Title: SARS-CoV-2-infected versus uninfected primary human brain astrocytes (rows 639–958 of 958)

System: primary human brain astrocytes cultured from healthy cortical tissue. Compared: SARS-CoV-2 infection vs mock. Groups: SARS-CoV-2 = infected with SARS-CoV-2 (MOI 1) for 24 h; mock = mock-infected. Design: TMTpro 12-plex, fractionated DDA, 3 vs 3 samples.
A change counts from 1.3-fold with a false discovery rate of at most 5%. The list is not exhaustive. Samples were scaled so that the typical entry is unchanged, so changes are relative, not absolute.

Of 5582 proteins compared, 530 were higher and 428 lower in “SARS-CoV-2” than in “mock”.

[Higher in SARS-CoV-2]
{"gene": "TPD52", "factor": "1.4-fold", "same_direction_in": "3/3"}
{"gene": "DPYSL2", "factor": "1.4-fold", "same_direction_in": "3/3"}
{"gene": "VTI1A", "factor": "1.4-fold", "same_direction_in": "3/3"}
{"gene": "PINX1", "factor": "1.4-fold", "same_direction_in": "3/3"}
{"gene": "CLIC2", "factor": "1.4-fold", "same_direction_in": "3/3"}
{"gene": "HDGFL3", "factor": "1.4-fold", "same_direction_in": "3/3"}
{"gene": "TUBB8", "factor": "1.4-fold", "same_direction_in": "3/3"}
{"gene": "FBXO2", "factor": "1.4-fold", "same_direction_in": "3/3"}
{"gene": "PDCD5", "factor": "1.4-fold", "same_direction_in": "3/3"}
{"gene": "PNN", "factor": "1.4-fold", "same_direction_in": "3/3"}
{"gene": "SRSF1", "factor": "1.4-fold", "same_direction_in": "3/3"}
{"gene": "BCLAF1", "factor": "1.4-fold", "same_direction_in": "3/3"}
{"gene": "GMEB2", "factor": "1.4-fold", "same_direction_in": "3/3"}
{"gene": "RAD23B", "factor": "1.4-fold", "same_direction_in": "3/3"}
{"gene": "FGF2", "factor": "1.4-fold", "same_direction_in": "3/3"}
{"gene": "ACIN1", "factor": "1.4-fold", "same_direction_in": "3/3"}
{"gene": "SF3B2", "factor": "1.4-fold", "same_direction_in": "3/3"}
{"gene": "DAD1", "factor": "1.4-fold", "same_direction_in": "3/3"}
{"gene": "TXNDC17", "factor": "1.4-fold", "same_direction_in": "3/3"}
{"gene": "CCDC51", "factor": "1.4-fold", "same_direction_in": "3/3"}
{"gene": "UBL5", "factor": "1.4-fold", "same_direction_in": "3/3"}
{"gene": "BRD2", "factor": "1.4-fold", "same_direction_in": "3/3"}
{"gene": "BRD3", "factor": "1.4-fold", "same_direction_in": "3/3"}
{"gene": "KDM2A", "factor": "1.4-fold", "same_direction_in": "3/3"}
{"gene": "CHMP3", "factor": "1.4-fold", "same_direction_in": "3/3"}
{"gene": "THYN1", "factor": "1.4-fold", "same_direction_in": "3/3"}
{"gene": "SNU13", "factor": "1.4-fold", "same_direction_in": "3/3"}
{"gene": "HNRNPD", "factor": "1.4-fold", "same_direction_in": "3/3"}
{"gene": "TCEAL3", "factor": "1.4-fold", "same_direction_in": "3/3"}
{"gene": "SH3PXD2B", "factor": "1.4-fold", "same_direction_in": "3/3"}
{"gene": "STK26", "factor": "1.4-fold", "same_direction_in": "3/3"}
{"gene": "CBX5", "factor": "1.4-fold", "same_direction_in": "3/3"}
{"gene": "PPHLN1", "factor": "1.4-fold", "same_direction_in": "3/3"}
{"gene": "NCL", "factor": "1.4-fold", "same_direction_in": "3/3"}
{"gene": "HMGB3", "factor": "1.4-fold", "same_direction_in": "3/3"}
{"gene": "EMC10", "factor": "1.4-fold", "same_direction_in": "3/3"}
{"gene": "CHMP5", "factor": "1.4-fold", "same_direction_in": "3/3"}
{"gene": "NOVA1", "factor": "1.4-fold", "same_direction_in": "3/3"}
{"gene": "STMN3", "factor": "1.4-fold", "same_direction_in": "3/3"}
{"gene": "ARGLU1", "factor": "1.4-fold", "same_direction_in": "3/3"}
{"gene": "DEK", "factor": "1.4-fold", "same_direction_in": "3/3"}
{"gene": "BICD2", "factor": "1.4-fold", "same_direction_in": "3/3"}
{"gene": "PRKRIP1", "factor": "1.4-fold", "same_direction_in": "3/3"}
{"gene": "PDAP1", "factor": "1.4-fold", "same_direction_in": "3/3"}
{"gene": "DUT", "factor": "1.4-fold", "same_direction_in": "3/3"}
{"gene": "EMC7", "factor": "1.4-fold", "same_direction_in": "3/3"}
{"gene": "AK2", "factor": "1.4-fold", "same_direction_in": "3/3"}
{"gene": "PPP4R2", "factor": "1.4-fold", "same_direction_in": "3/3"}
{"gene": "PACSIN3", "factor": "1.4-fold", "same_direction_in": "3/3"}
{"gene": "ENPP1", "factor": "1.4-fold", "same_direction_in": "3/3"}
{"gene": "SRSF6", "factor": "1.4-fold", "same_direction_in": "3/3"}
{"gene": "YY1", "factor": "1.4-fold", "same_direction_in": "3/3"}
{"gene": "RPE", "factor": "1.4-fold", "same_direction_in": "3/3"}
{"gene": "LUC7L3", "factor": "1.4-fold", "same_direction_in": "3/3"}
{"gene": "EFHD2", "factor": "1.4-fold", "same_direction_in": "3/3"}
{"gene": "LYAR", "factor": "1.4-fold", "same_direction_in": "3/3"}
{"gene": "NDUFA7", "factor": "1.4-fold", "same_direction_in": "3/3"}
{"gene": "STIP1", "factor": "1.4-fold", "same_direction_in": "3/3"}
{"gene": "U2AF1", "factor": "1.4-fold", "same_direction_in": "3/3"}
{"gene": "PEF1", "factor": "1.4-fold", "same_direction_in": "3/3"}
{"gene": "PHF5A", "factor": "1.4-fold", "same_direction_in": "3/3"}
{"gene": "ZNF185", "factor": "1.4-fold", "same_direction_in": "3/3"}
{"gene": "RNF114", "factor": "1.4-fold", "same_direction_in": "3/3"}
{"gene": "SRSF2", "factor": "1.4-fold", "same_direction_in": "3/3"}
{"gene": "CHMP1B", "factor": "1.4-fold", "same_direction_in": "3/3"}
{"gene": "CNPY2", "factor": "1.4-fold", "same_direction_in": "3/3"}
{"gene": "ITGB8", "factor": "1.4-fold", "same_direction_in": "3/3"}
{"gene": "HNRNPDL", "factor": "1.4-fold", "same_direction_in": "3/3"}
{"gene": "RBM10", "factor": "1.4-fold", "same_direction_in": "3/3"}
{"gene": "TAF6", "factor": "1.4-fold", "same_direction_in": "3/3"}
{"gene": "NAP1L1", "factor": "1.4-fold", "same_direction_in": "3/3"}
{"gene": "DNAJA1", "factor": "1.4-fold", "same_direction_in": "3/3"}
{"gene": "TSN", "factor": "1.4-fold", "same_direction_in": "3/3"}
{"gene": "HMGN1", "factor": "1.4-fold", "same_direction_in": "3/3"}
{"gene": "RPRD1A", "factor": "1.4-fold", "same_direction_in": "3/3"}
{"gene": "LETM1", "factor": "1.4-fold", "same_direction_in": "3/3"}
{"gene": "IDH3A", "factor": "1.4-fold", "same_direction_in": "3/3"}
{"gene": "PPIA", "factor": "1.4-fold", "same_direction_in": "3/3"}
{"gene": "UBE2R2", "factor": "1.4-fold", "same_direction_in": "3/3"}
{"gene": "SLU7", "factor": "1.4-fold", "same_direction_in": "3/3"}
{"gene": "CDV3", "factor": "1.4-fold", "same_direction_in": "3/3"}
{"gene": "SH3BP1", "factor": "1.4-fold", "same_direction_in": "3/3"}
{"gene": "DNAJC8", "factor": "1.4-fold", "same_direction_in": "3/3"}
{"gene": "FGL2", "factor": "1.4-fold", "same_direction_in": "3/3"}
{"gene": "COTL1", "factor": "1.4-fold", "same_direction_in": "3/3"}
{"gene": "MBD3", "factor": "1.4-fold", "same_direction_in": "3/3"}
{"gene": "SRRT", "factor": "1.4-fold", "same_direction_in": "3/3"}
{"gene": "FCHO2", "factor": "1.4-fold", "same_direction_in": "3/3"}
{"gene": "PSPC1", "factor": "1.4-fold", "same_direction_in": "3/3"}
{"gene": "SRSF3", "factor": "1.4-fold", "same_direction_in": "3/3"}
{"gene": "GAR1", "factor": "1.3-fold", "same_direction_in": "3/3"}
{"gene": "KHSRP", "factor": "1.3-fold", "same_direction_in": "3/3"}
{"gene": "HMOX2", "factor": "1.3-fold", "same_direction_in": "3/3"}
{"gene": "GTF2E1", "factor": "1.3-fold", "same_direction_in": "3/3"}
{"gene": "SPEN", "factor": "1.3-fold", "same_direction_in": "3/3"}
{"gene": "RFX5", "factor": "1.3-fold", "same_direction_in": "3/3"}
{"gene": "SAFB", "factor": "1.3-fold", "same_direction_in": "3/3"}
{"gene": "PSMC3", "factor": "1.3-fold", "same_direction_in": "3/3"}
{"gene": "PSMC6", "factor": "1.3-fold", "same_direction_in": "3/3"}
{"gene": "CPNE4", "factor": "1.3-fold", "same_direction_in": "3/3"}
{"gene": "NPM3", "factor": "1.3-fold", "same_direction_in": "3/3"}
{"gene": "FKBP3", "factor": "1.3-fold", "same_direction_in": "3/3"}
{"gene": "ARHGAP35", "factor": "1.3-fold", "same_direction_in": "3/3"}
{"gene": "CSTF2", "factor": "1.3-fold", "same_direction_in": "3/3"}
{"gene": "CTNNBL1", "factor": "1.3-fold", "same_direction_in": "3/3"}
{"gene": "SNW1", "factor": "1.3-fold", "same_direction_in": "3/3"}
{"gene": "RBBP4", "factor": "1.3-fold", "same_direction_in": "3/3"}
{"gene": "PPIE", "factor": "1.3-fold", "same_direction_in": "3/3"}
{"gene": "KLF12", "factor": "1.3-fold", "same_direction_in": "3/3"}
{"gene": "SLC35A4", "factor": "1.3-fold", "same_direction_in": "3/3"}
{"gene": "HINT1", "factor": "1.3-fold", "same_direction_in": "3/3"}
{"gene": "TPT1", "factor": "1.3-fold", "same_direction_in": "3/3"}
{"gene": "IFI35", "factor": "1.3-fold", "same_direction_in": "3/3"}
{"gene": "SSU72", "factor": "1.3-fold", "same_direction_in": "3/3"}
{"gene": "GRB2", "factor": "1.3-fold", "same_direction_in": "3/3"}
{"gene": "PDSS1", "factor": "1.3-fold", "same_direction_in": "3/3"}
{"gene": "PIN1", "factor": "1.3-fold", "same_direction_in": "3/3"}
{"gene": "CBX1", "factor": "1.3-fold", "same_direction_in": "3/3"}
{"gene": "SMARCC1", "factor": "1.3-fold", "same_direction_in": "3/3"}
{"gene": "PARK7", "factor": "1.3-fold", "same_direction_in": "3/3"}
{"gene": "RBM27", "factor": "1.3-fold", "same_direction_in": "3/3"}
{"gene": "DIAPH2", "factor": "1.3-fold", "same_direction_in": "3/3"}
{"gene": "OSTF1", "factor": "1.3-fold", "same_direction_in": "3/3"}
{"gene": "PLPBP", "factor": "1.3-fold", "same_direction_in": "3/3"}
{"gene": "GGA1", "factor": "1.3-fold", "same_direction_in": "3/3"}
{"gene": "WDHD1", "factor": "1.3-fold", "same_direction_in": "3/3"}
{"gene": "CENPV", "factor": "1.3-fold", "same_direction_in": "3/3"}
{"gene": "GRWD1", "factor": "1.3-fold", "same_direction_in": "3/3"}
{"gene": "SMARCE1", "factor": "1.3-fold", "same_direction_in": "3/3"}
{"gene": "RBMX", "factor": "1.3-fold", "same_direction_in": "3/3"}
{"gene": "SCO1", "factor": "1.3-fold", "same_direction_in": "3/3"}
{"gene": "HEXIM1", "factor": "1.3-fold", "same_direction_in": "3/3"}
{"gene": "IPO4", "factor": "1.3-fold", "same_direction_in": "3/3"}
{"gene": "PGPEP1", "factor": "1.3-fold", "same_direction_in": "3/3"}
{"gene": "BTF3L4", "factor": "1.3-fold", "same_direction_in": "3/3"}
{"gene": "HEBP1", "factor": "1.3-fold", "same_direction_in": "3/3"}
{"gene": "ISY1", "factor": "1.3-fold", "same_direction_in": "3/3"}
{"gene": "FEN1", "factor": "1.3-fold", "same_direction_in": "3/3"}
{"gene": "LUC7L2", "factor": "1.3-fold", "same_direction_in": "3/3"}
{"gene": "RTRAF", "factor": "1.3-fold", "same_direction_in": "3/3"}
{"gene": "RPRD1B", "factor": "1.3-fold", "same_direction_in": "3/3"}
{"gene": "UBXN1", "factor": "1.3-fold", "same_direction_in": "3/3"}
{"gene": "SYF2", "factor": "1.3-fold", "same_direction_in": "3/3"}
{"gene": "STOM", "factor": "1.3-fold", "same_direction_in": "3/3"}
{"gene": "ANP32E", "factor": "1.3-fold", "same_direction_in": "3/3"}
{"gene": "KATNA1", "factor": "1.3-fold", "same_direction_in": "3/3"}
{"gene": "MMGT1", "factor": "1.3-fold", "same_direction_in": "3/3"}
{"gene": "UBE2G1", "factor": "1.3-fold", "same_direction_in": "3/3"}
{"gene": "MCM3", "factor": "1.3-fold", "same_direction_in": "3/3"}
{"gene": "SRSF5", "factor": "1.3-fold", "same_direction_in": "3/3"}
{"gene": "NSRP1", "factor": "1.3-fold", "same_direction_in": "3/3"}
{"gene": "ZNF326", "factor": "1.3-fold", "same_direction_in": "3/3"}
{"gene": "TTC13", "factor": "1.3-fold", "same_direction_in": "3/3"}
{"gene": "UQCRB", "factor": "1.3-fold", "same_direction_in": "3/3"}
{"gene": "EIF5", "factor": "1.3-fold", "same_direction_in": "3/3"}
{"gene": "MCM4", "factor": "1.3-fold", "same_direction_in": "3/3"}
{"gene": "ERRFI1", "factor": "1.3-fold", "same_direction_in": "3/3"}
{"gene": "PRKCSH", "factor": "1.3-fold", "same_direction_in": "3/3"}
{"gene": "NFKB2", "factor": "1.3-fold", "same_direction_in": "3/3"}
{"gene": "LSM8", "factor": "1.3-fold", "same_direction_in": "3/3"}
{"gene": "SEC11C", "factor": "1.3-fold", "same_direction_in": "3/3"}
{"gene": "IRF2BPL", "factor": "1.3-fold", "same_direction_in": "3/3"}
{"gene": "PPM1G", "factor": "1.3-fold", "same_direction_in": "3/3"}
{"gene": "ALYREF", "factor": "1.3-fold", "same_direction_in": "3/3"}
{"gene": "C1QTNF3", "factor": "1.3-fold", "same_direction_in": "3/3"}
{"gene": "ANLN", "factor": "1.3-fold", "same_direction_in": "3/3"}
{"gene": "DNAJB14", "factor": "1.3-fold", "same_direction_in": "3/3"}
{"gene": "MEGF8", "factor": "1.3-fold", "same_direction_in": "3/3"}
{"gene": "DDAH1", "factor": "1.3-fold", "same_direction_in": "3/3"}
{"gene": "IGF2R", "factor": "1.3-fold", "same_direction_in": "3/3"}
{"gene": "PAF1", "factor": "1.3-fold", "same_direction_in": "3/3"}
{"gene": "SPPL2A", "factor": "1.3-fold", "same_direction_in": "3/3"}
{"gene": "NECAP1", "factor": "1.3-fold", "same_direction_in": "3/3"}
{"gene": "UBE2I", "factor": "1.3-fold", "same_direction_in": "3/3"}
{"gene": "MRPS16", "factor": "1.3-fold", "same_direction_in": "3/3"}
{"gene": "CTDP1", "factor": "1.3-fold", "same_direction_in": "3/3"}
{"gene": "TOMM70", "factor": "1.3-fold", "same_direction_in": "3/3"}
{"gene": "RBM25", "factor": "1.3-fold", "same_direction_in": "3/3"}
{"gene": "PPA1", "factor": "1.3-fold", "same_direction_in": "3/3"}
{"gene": "FUS", "factor": "1.3-fold", "same_direction_in": "3/3"}
{"gene": "ZC3H11A", "factor": "1.3-fold", "same_direction_in": "3/3"}
{"gene": "SDK1", "factor": "1.3-fold", "same_direction_in": "3/3"}
{"gene": "SF3A3", "factor": "1.3-fold", "same_direction_in": "3/3"}
{"gene": "SRSF9", "factor": "1.3-fold", "same_direction_in": "3/3"}
{"gene": "SCRN1", "factor": "1.3-fold", "same_direction_in": "3/3"}
{"gene": "PLEKHA7", "factor": "1.3-fold", "same_direction_in": "3/3"}
{"gene": "SDF4", "factor": "1.3-fold", "same_direction_in": "3/3"}
{"gene": "EAF1", "factor": "1.3-fold", "same_direction_in": "3/3"}
{"gene": "DPF2", "factor": "1.3-fold", "same_direction_in": "3/3"}
{"gene": "NDUFS8", "factor": "1.3-fold", "same_direction_in": "3/3"}
{"gene": "NHP2", "factor": "1.3-fold", "same_direction_in": "3/3"}
{"gene": "RRP1", "factor": "1.3-fold", "same_direction_in": "3/3"}
{"gene": "CAB39", "factor": "1.3-fold", "same_direction_in": "3/3"}
{"gene": "VAPA", "factor": "1.3-fold", "same_direction_in": "3/3"}
{"gene": "CCDC25", "factor": "1.3-fold", "same_direction_in": "3/3"}
{"gene": "SLC44A1", "factor": "1.3-fold", "same_direction_in": "3/3"}
{"gene": "IK", "factor": "1.3-fold", "same_direction_in": "3/3"}
{"gene": "BAG6", "factor": "1.3-fold", "same_direction_in": "3/3"}
{"gene": "NMRAL1", "factor": "1.3-fold", "same_direction_in": "3/3"}
{"gene": "CIAPIN1", "factor": "1.3-fold", "same_direction_in": "3/3"}
{"gene": "MIA2", "factor": "1.3-fold", "same_direction_in": "3/3"}
{"gene": "NAPG", "factor": "1.3-fold", "same_direction_in": "3/3"}
{"gene": "C1QBP", "factor": "1.3-fold", "same_direction_in": "3/3"}
{"gene": "SPAG1", "factor": "1.3-fold", "same_direction_in": "3/3"}
{"gene": "L1CAM", "factor": "1.3-fold", "same_direction_in": "3/3"}
{"gene": "RBM8A", "factor": "1.3-fold", "same_direction_in": "3/3"}
{"gene": "THRAP3", "factor": "1.3-fold", "same_direction_in": "3/3"}
{"gene": "MED4", "factor": "1.3-fold", "same_direction_in": "3/3"}
{"gene": "NHERF1", "factor": "1.3-fold", "same_direction_in": "3/3"}
{"gene": "CHAMP1", "factor": "1.3-fold", "same_direction_in": "3/3"}
{"gene": "IDS", "factor": "1.3-fold", "same_direction_in": "3/3"}

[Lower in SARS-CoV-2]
{"symbol": "CDCP1", "factor": "1.4-fold", "same_direction_in": "3/3"}
{"symbol": "SPECC1", "factor": "1.4-fold", "same_direction_in": "3/3"}
{"symbol": "PLOD3", "factor": "1.4-fold", "same_direction_in": "3/3"}
{"symbol": "PDXDC1", "factor": "1.4-fold", "same_direction_in": "3/3"}
{"symbol": "PGM2", "factor": "1.4-fold", "same_direction_in": "3/3"}
{"symbol": "VPS45", "factor": "1.4-fold", "same_direction_in": "3/3"}
{"symbol": "NSF", "factor": "1.3-fold", "same_direction_in": "3/3"}
{"symbol": "ALDH9A1", "factor": "1.3-fold", "same_direction_in": "3/3"}
{"symbol": "SEC13", "factor": "1.3-fold", "same_direction_in": "3/3"}
{"symbol": "RAB6B", "factor": "1.3-fold", "same_direction_in": "3/3"}
{"symbol": "HK1", "factor": "1.3-fold", "same_direction_in": "3/3"}
{"symbol": "ARSK", "factor": "1.3-fold", "same_direction_in": "3/3"}
{"symbol": "NRM", "factor": "1.3-fold", "same_direction_in": "3/3"}
{"symbol": "ZMPSTE24", "factor": "1.3-fold", "same_direction_in": "3/3"}
{"symbol": "DPY19L1", "factor": "1.3-fold", "same_direction_in": "3/3"}
{"symbol": "TPD52L1", "factor": "1.3-fold", "same_direction_in": "3/3"}
{"symbol": "RRAGA", "factor": "1.3-fold", "same_direction_in": "3/3"}
{"symbol": "PIP5K1A", "factor": "1.3-fold", "same_direction_in": "3/3"}
{"symbol": "ICMT", "factor": "1.3-fold", "same_direction_in": "3/3"}
{"symbol": "SEC11A", "factor": "1.3-fold", "same_direction_in": "3/3"}
{"symbol": "FSCN1", "factor": "1.3-fold", "same_direction_in": "3/3"}
{"symbol": "ABHD10", "factor": "1.3-fold", "same_direction_in": "3/3"}
{"symbol": "SYT11", "factor": "1.3-fold", "same_direction_in": "3/3"}
{"symbol": "ME2", "factor": "1.3-fold", "same_direction_in": "3/3"}
{"symbol": "LARS1", "factor": "1.3-fold", "same_direction_in": "3/3"}
{"symbol": "ABLIM1", "factor": "1.3-fold", "same_direction_in": "3/3"}
{"symbol": "NID1", "factor": "1.3-fold", "same_direction_in": "3/3"}
{"symbol": "DDOST", "factor": "1.3-fold", "same_direction_in": "3/3"}
{"symbol": "EIF6", "factor": "1.3-fold", "same_direction_in": "3/3"}
{"symbol": "RAB6C", "factor": "1.3-fold", "same_direction_in": "3/3"}
{"symbol": "RARS1", "factor": "1.3-fold", "same_direction_in": "3/3"}
{"symbol": "CMBL", "factor": "1.3-fold", "same_direction_in": "3/3"}
{"symbol": "ACTR10", "factor": "1.3-fold", "same_direction_in": "3/3"}
{"symbol": "DHRS7", "factor": "1.3-fold", "same_direction_in": "3/3"}
{"symbol": "FOCAD", "factor": "1.3-fold", "same_direction_in": "3/3"}
{"symbol": "HDLBP", "factor": "1.3-fold", "same_direction_in": "3/3"}
{"symbol": "TAOK2", "factor": "1.3-fold", "same_direction_in": "3/3"}
{"symbol": "UFSP2", "factor": "1.3-fold", "same_direction_in": "3/3"}
{"symbol": "CHID1", "factor": "1.3-fold", "same_direction_in": "3/3"}
{"symbol": "ANO10", "factor": "1.3-fold", "same_direction_in": "3/3"}
{"symbol": "RPS26", "factor": "1.3-fold", "same_direction_in": "3/3"}
{"symbol": "SPARC", "factor": "1.3-fold", "same_direction_in": "3/3"}
{"symbol": "RECQL", "factor": "1.3-fold", "same_direction_in": "3/3"}
{"symbol": "LIG4", "factor": "1.3-fold", "same_direction_in": "3/3"}
{"symbol": "PPP1CB", "factor": "1.3-fold", "same_direction_in": "3/3"}
{"symbol": "SCYL2", "factor": "1.3-fold", "same_direction_in": "3/3"}
{"symbol": "SMPD1", "factor": "1.3-fold", "same_direction_in": "3/3"}
{"symbol": "RAB32", "factor": "1.3-fold", "same_direction_in": "3/3"}
{"symbol": "ARHGAP1", "factor": "1.3-fold", "same_direction_in": "3/3"}
{"symbol": "AP2A1", "factor": "1.3-fold", "same_direction_in": "3/3"}
{"symbol": "NCLN", "factor": "1.3-fold", "same_direction_in": "3/3"}
{"symbol": "ISOC2", "factor": "1.3-fold", "same_direction_in": "3/3"}
{"symbol": "VAMP7", "factor": "1.3-fold", "same_direction_in": "3/3"}
{"symbol": "MT-ND2", "factor": "1.3-fold", "same_direction_in": "3/3"}
{"symbol": "GPAT4", "factor": "1.3-fold", "same_direction_in": "3/3"}
{"symbol": "DERL1", "factor": "1.3-fold", "same_direction_in": "3/3"}
{"symbol": "ATP6V1B2", "factor": "1.3-fold", "same_direction_in": "3/3"}
{"symbol": "SLC25A46", "factor": "1.3-fold", "same_direction_in": "3/3"}
{"symbol": "RAB1A", "factor": "1.3-fold", "same_direction_in": "3/3"}
{"symbol": "GPR89B", "factor": "1.3-fold", "same_direction_in": "3/3"}
{"symbol": "PRUNE2", "factor": "1.3-fold", "same_direction_in": "3/3"}
{"symbol": "TLCD3A", "factor": "1.3-fold", "same_direction_in": "3/3"}
{"symbol": "PEAK1", "factor": "1.3-fold", "same_direction_in": "3/3"}
{"symbol": "ATP6V1A", "factor": "1.3-fold", "same_direction_in": "3/3"}
{"symbol": "COG1", "factor": "1.3-fold", "same_direction_in": "3/3"}
{"symbol": "PPP6C", "factor": "1.3-fold", "same_direction_in": "3/3"}
{"symbol": "RPL23", "factor": "1.3-fold", "same_direction_in": "3/3"}
{"symbol": "ACTR1A", "factor": "1.3-fold", "same_direction_in": "3/3"}
{"symbol": "FNDC3B", "factor": "1.3-fold", "same_direction_in": "3/3"}
{"symbol": "ANO6", "factor": "1.3-fold", "same_direction_in": "3/3"}
{"symbol": "TIAL1", "factor": "1.3-fold", "same_direction_in": "3/3"}
{"symbol": "RAB1B", "factor": "1.3-fold", "same_direction_in": "3/3"}
{"symbol": "AP3S1", "factor": "1.3-fold", "same_direction_in": "3/3"}
{"symbol": "CSNK1G2", "factor": "1.3-fold", "same_direction_in": "3/3"}
{"symbol": "EPRS1", "factor": "1.3-fold", "same_direction_in": "3/3"}
{"symbol": "SCFD1", "factor": "1.3-fold", "same_direction_in": "3/3"}
{"symbol": "SNRPD1", "factor": "1.3-fold", "same_direction_in": "3/3"}
{"symbol": "POFUT2", "factor": "1.3-fold", "same_direction_in": "3/3"}
{"symbol": "CAPN1", "factor": "1.3-fold", "same_direction_in": "3/3"}
{"symbol": "WDR41", "factor": "1.3-fold", "same_direction_in": "3/3"}
{"symbol": "ALG6", "factor": "1.3-fold", "same_direction_in": "3/3"}
{"symbol": "EXOC4", "factor": "1.3-fold", "same_direction_in": "3/3"}
{"symbol": "ALG9", "factor": "1.3-fold", "same_direction_in": "3/3"}
{"symbol": "SPEG", "factor": "1.3-fold", "same_direction_in": "3/3"}
{"symbol": "MFSD10", "factor": "1.3-fold", "same_direction_in": "3/3"}
{"symbol": "ARCN1", "factor": "1.3-fold", "same_direction_in": "3/3"}
{"symbol": "ATAD3A", "factor": "1.3-fold", "same_direction_in": "3/3"}
{"symbol": "MAPK3", "factor": "1.3-fold", "same_direction_in": "3/3"}
{"symbol": "TP53I3", "factor": "1.3-fold", "same_direction_in": "3/3"}
{"symbol": "SLC9A7", "factor": "1.3-fold", "same_direction_in": "3/3"}
{"symbol": "RFTN1", "factor": "1.3-fold", "same_direction_in": "3/3"}
{"symbol": "DDX3Y", "factor": "1.3-fold", "same_direction_in": "3/3"}
{"symbol": "MTA3", "factor": "1.3-fold", "same_direction_in": "3/3"}
{"symbol": "ARMCX3", "factor": "1.3-fold", "same_direction_in": "3/3"}
{"symbol": "EXOC2", "factor": "1.3-fold", "same_direction_in": "3/3"}
{"symbol": "TCAF1", "factor": "1.3-fold", "same_direction_in": "3/3"}
{"symbol": "FAM120A", "factor": "1.3-fold", "same_direction_in": "3/3"}
{"symbol": "SLC38A7", "factor": "1.3-fold", "same_direction_in": "3/3"}
{"symbol": "SLC27A3", "factor": "1.3-fold", "same_direction_in": "3/3"}
{"symbol": "HIBCH", "factor": "1.3-fold", "same_direction_in": "3/3"}
{"symbol": "ERCC3", "factor": "1.3-fold", "same_direction_in": "3/3"}
{"symbol": "NUDT19", "factor": "1.3-fold", "same_direction_in": "3/3"}
{"symbol": "SLC38A2", "factor": "1.3-fold", "same_direction_in": "3/3"}
{"symbol": "PCBP4", "factor": "1.3-fold", "same_direction_in": "3/3"}
{"symbol": "PHLDB1", "factor": "1.3-fold", "same_direction_in": "3/3"}
{"symbol": "SLC25A6", "factor": "1.3-fold", "same_direction_in": "3/3"}
{"symbol": "CASK", "factor": "1.3-fold", "same_direction_in": "3/3"}
{"symbol": "GGCX", "factor": "1.3-fold", "same_direction_in": "3/3"}
{"symbol": "VPS33A", "factor": "1.3-fold", "same_direction_in": "3/3"}